# ackA (Acetate kinase) in Enterococcus faecalis [Q833H0]

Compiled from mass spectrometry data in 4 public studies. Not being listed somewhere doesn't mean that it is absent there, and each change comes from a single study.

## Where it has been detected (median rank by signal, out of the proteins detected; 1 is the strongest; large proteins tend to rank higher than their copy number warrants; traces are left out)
biofilm (Proteus mirabilis with Enterococcus faecalis) — #280 of 5000 (1 study)
cultured cells — #220 of 1700 (2 studies, 44 to 410)

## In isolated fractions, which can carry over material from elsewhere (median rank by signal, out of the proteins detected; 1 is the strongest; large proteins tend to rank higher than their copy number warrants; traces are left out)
cultured cells, soluble fraction — #100 of 1500 (1 study)